== Zymomonas mobilis dapE (Succinyl-diaminopimelate desuccinylase) ==

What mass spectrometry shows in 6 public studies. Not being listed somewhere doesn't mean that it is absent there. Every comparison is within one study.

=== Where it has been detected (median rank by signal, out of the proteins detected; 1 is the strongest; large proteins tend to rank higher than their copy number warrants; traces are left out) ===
cultured cells  #680 of 1500 (6 studies, 500 to 930)

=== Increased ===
Zymomonas mobilis ZM4 cells grown in rich medium with glucose | aerobic vs anaerobic growth, rich medium, growth phase | 4.1x (n=3)
Zymomonas mobilis ZM4 cells grown in rich medium with glucose | aerobic vs anaerobic growth, rich medium, stationary phase | 4.6x (n=3)
anaerobic minimal-medium cultures of Zymomonas mobilis ZM4 grown on glucose | 6 h vs first sample during ammonium-limited shift to N2 fixation | 1.8x (n=3)
Zymomonas mobilis ZM4 cultures grown anaerobically | 25% hydrolysate vs minimal medium | 1.6x (n=3)
Zymomonas mobilis ZM4 cultures grown anaerobically | 50% hydrolysate vs minimal medium | 2.4x (n=3)
Zymomonas mobilis ZM4 cultures grown anaerobically | 100% hydrolysate vs minimal medium | 2.9x (n=3)

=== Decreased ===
extracellular fraction (culture supernatant) of Zymomonas mobilis ZM4 expressing Caulobacter crescentus glycosyl hydrolase GH3 | cellobiose-adapted growth vs glucose growth | 1.6x (n=3)
extracellular fraction (culture supernatant) of Zymomonas mobilis ZM4 expressing Caulobacter crescentus glycosyl hydrolase GH3 | sucrose-adapted growth vs glucose growth | 1.7x (n=3)
Zymomonas mobilis ZM4 cultures grown anaerobically | 0.6 M ethanol vs untreated minimal medium | 1.7x (n=3)
Zymomonas mobilis ZM4 cultures grown anaerobically | 0.8 M ethanol vs untreated minimal medium | 1.8x (n=3)